Title: PC 38:1

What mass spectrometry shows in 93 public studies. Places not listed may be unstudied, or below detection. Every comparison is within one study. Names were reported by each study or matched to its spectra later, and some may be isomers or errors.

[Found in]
* liver (Mus musculus) | 14 studies
* blood plasma (Homo sapiens) | 6 studies
* blood serum (Homo sapiens) | 5 studies
* blood serum (Mus musculus) | 5 studies
* skeletal muscle (Mus musculus) | 4 studies
* retina (Mus musculus) | 4 studies
* cerebral cortex (Mus musculus) | 4 studies
* blood plasma (Rattus norvegicus) | 4 studies
* kidney (Mus musculus) | 3 studies
* sciatic nerve (Mus musculus) | 3 studies
* blood plasma (Mus musculus) | 3 studies
* blood serum (Rattus norvegicus) | 3 studies
* brain (Mus musculus) | 2 studies
* basal ganglia (Mus musculus) | 2 studies
* cerebellum (Mus musculus) | 2 studies
* hippocampus (Mus musculus) | 2 studies
* hypothalamus (Mus musculus) | 2 studies
* medulla (Mus musculus) | 2 studies
* midbrain (Mus musculus) | 2 studies
* olfactory bulb (Mus musculus) | 2 studies
* pons (Mus musculus) | 2 studies
* thalamus (Mus musculus) | 2 studies
* lung airways (Mus musculus) | 2 studies
* heart (Mus musculus) | 2 studies
* lung (Mus musculus) | 2 studies
* liver (Rattus norvegicus) | 2 studies
* eggs (Aedes albopictus) | 1 study
* blood serum (Bos taurus) | 1 study
* skeletal muscle (Danio rerio) | 1 study
* HEK293 cells (Homo sapiens) | 1 study
* Huh7 cells (Homo sapiens) | 1 study
* Huh-7 Lok cells (Homo sapiens) | 1 study
* skeletal muscle (Homo sapiens) | 1 study
* muscle (Homo sapiens) | 1 study
* K562 cells (Homo sapiens) | 1 study
* iPSC-derived cardiomyocytes (Homo sapiens) | 1 study
* CD4+ T cells (Homo sapiens) | 1 study
* breast milk (Homo sapiens) | 1 study
* esophagus (Homo sapiens) | 1 study
* prostate (Homo sapiens) | 1 study
* 22Rv1 cells (Homo sapiens) | 1 study
* BE(1)N cells (Homo sapiens) | 1 study
* BE(2) cells (Homo sapiens) | 1 study
* CHLA-122 cells (Homo sapiens) | 1 study
* CHLA-136 cells (Homo sapiens) | 1 study
* CHLA-15 cells (Homo sapiens) | 1 study
* CHLA-20 cells (Homo sapiens) | 1 study
* COG-N-144 cells (Homo sapiens) | 1 study
* COG-N-145 cells (Homo sapiens) | 1 study
* induced pluripotent stem cells (Homo sapiens) | 1 study
* definitive endoderm (Homo sapiens) | 1 study
* anterior foregut endoderm (Homo sapiens) | 1 study
* lung progenitor cells (Homo sapiens) | 1 study
* hepatocytes (Homo sapiens) | 1 study
* brain organoids (Homo sapiens) | 1 study
* HEK293T cells (Homo sapiens) | 1 study
* A375 cells (Homo sapiens) | 1 study
* feces (Homo sapiens) | 1 study
* MIA PaCa-2 cells (Homo sapiens) | 1 study
* frontal cortex (Homo sapiens) | 1 study
* foreskin fibroblasts (Homo sapiens with human cytomegalovirus) | 1 study
* foreskin fibroblasts (Homo sapiens) | 1 study
* foreskin fibroblasts (Homo sapiens with Human betaherpesvirus 5) | 1 study
* umbilical vein endothelial cells (Homo sapiens) | 1 study
* ARPE-19 cells (Homo sapiens) | 1 study
* MRC-5 cells (Homo sapiens) | 1 study
* MRC-9 cells (Homo sapiens) | 1 study
* A549 cells (Homo sapiens) | 1 study
* foreskin fibroblasts (Human betaherpesvirus 5) | 1 study
* umbilical vein endothelial cells (Human betaherpesvirus 5) | 1 study
* ARPE-19 cells (Human betaherpesvirus 5) | 1 study
* MRC-5 cells (Human betaherpesvirus 5) | 1 study
* MRC-9 cells (Human betaherpesvirus 5) | 1 study
* C2C12 cells (Mus musculus) | 1 study
* adrenal gland (Mus musculus) | 1 study
* brown adipose tissue (Mus musculus) | 1 study
* ear skin (Mus musculus) | 1 study
* eye (Mus musculus) | 1 study
* small intestine (Mus musculus) | 1 study
* testis (Mus musculus) | 1 study
* dorsal root ganglion (Mus musculus) | 1 study
* epididymal adipose tissue (Mus musculus) | 1 study
* cecum (Mus musculus) | 1 study
* cecum (Mus musculus with Bacteroides thetaiotaomicron) | 1 study
* RAW264.7 cells (Mus musculus) | 1 study
* entorhinal cortex (Mus musculus) | 1 study
* primary visual cortex (Mus musculus) | 1 study
* cortical neurons (Mus musculus) | 1 study
* blood serum (Mus musculus with Toxoplasma gondii) | 1 study
* lung (Mus musculus with Mycobacterium tuberculosis) | 1 study
* spinal cord (Mus musculus) | 1 study
* adipose tissue (Mus musculus) | 1 study
* CD8+ T cells (Mus musculus) | 1 study
* mPDAC1 cells (Mus musculus) | 1 study
* pancreatic cancer cells (Mus musculus) | 1 study
* feces (Mus musculus) | 1 study
* blood serum (Oncorhynchus mykiss) | 1 study
* supraspinatus muscle (Rattus norvegicus) | 1 study
* distal colon (Rattus norvegicus) | 1 study
* colon (Rattus norvegicus) | 1 study
* intestinal neoplasm (Rattus norvegicus) | 1 study
* hippocampus (Rattus norvegicus) | 1 study
* gastrocnemius muscle (Rattus norvegicus) | 1 study
* heart (Rattus norvegicus) | 1 study
* lung (Rattus norvegicus) | 1 study
* optic tectum (Xenopus laevis) | 1 study

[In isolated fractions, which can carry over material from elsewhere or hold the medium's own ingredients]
* corpus luteum, lipid droplets (Bos taurus) | 1 study
* endometrial mesenchymal stem cells, culture medium (Homo sapiens) | 1 study
* frontal cortex, extracellular vesicles (Homo sapiens) | 1 study
* RAW264.7 cells, dense microsomes (Mus musculus) | 1 study
* RAW264.7 cells, mitochondria (Mus musculus) | 1 study
* RAW264.7 cells, nucleus (Mus musculus) | 1 study
* RAW264.7 cells, plasma membrane (Mus musculus) | 1 study
* skeletal muscle, mitochondria (Mus musculus) | 1 study

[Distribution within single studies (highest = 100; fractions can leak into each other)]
* Mus musculus: cerebellum 100, midbrain 74, hypothalamus 70, olfactory bulb 62, down to pons 44

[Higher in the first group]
* diet-induced obesity vs lean — blood plasma of male Wistar rats — 13× (n=4)
* lauric acid-rich diet vs normal chow, both with vehicle — plasma of female mice with experimental autoimmune encephalomyelitis — 4.4× (n=9)
* PTEN, TP53, CDKN2A and CDKN2B knockout vs wild type, both 4 months old — human iPSC-derived brain organoids — 1.6× (n=5)
* high-fat diet for offspring vs control diet, mothers on control diet — liver of adult male C57BL/6 mice — 1.8× (n=5)
* GNB1 siRNA knockdown vs negative control siRNA — differentiated human subcutaneous adipocytes from cultured primary preadipocytes — 1.6× (n=3)

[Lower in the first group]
* db/db diabetic vs db/m control — blood plasma of mice — 3.4× (n=5)
* SCD inhibitor CAY10566 vs vehicle, both on low oleic acid diet — blood plasma of B16F10 melanoma-bearing C57BL/6 mice — 2.3× (n=6)
* high-fat diet vs chow diet, both with plain water — serum of adult male C57BL/6 mice — 2.4× (n=11)
* Cre-positive (Myrf loss) vs Cre-negative, 18 weeks after tamoxifen — brain of Plp1-iCKO-Myrf mice — 1.6× (n=6)
* 3 months after delivery vs at delivery — breast milk of lactating women — 3.5× (n=44)
* high fat diet vs control diet, in CHCHD10 S55L heterozygous mice — heart of 75-day-old mice — 1.7× (n=8)
* 1000 nM methotrexate (24 h) vs vehicle — human K562 cells — 1.7× (n=10)
* Fads2 knockout vs wild type — liver of 8-10 week old male C57BL/6J mice — 1.5× (n=3)
* tung oil-BSA vs fatty acid-free BSA, cells in TIFM — mouse mPDAC1 pancreatic cancer cells cultured in TIFM (tumor interstitial fluid medium) — 1.6× (n=3)
* Cre-positive (Myrf loss) vs Cre-negative, 12 weeks after tamoxifen — spinal cord of Plp1-iCKO-Myrf mice — 3.2× (n=5)
* Cre-positive (Myrf loss) vs Cre-negative, 18 weeks after tamoxifen — spinal cord of Plp1-iCKO-Myrf mice — 3.6× (n=8)
* Cre-positive (Myrf loss) vs Cre-negative, 24 weeks after tamoxifen — spinal cord of Plp1-iCKO-Myrf mice — 3.3× (n=3)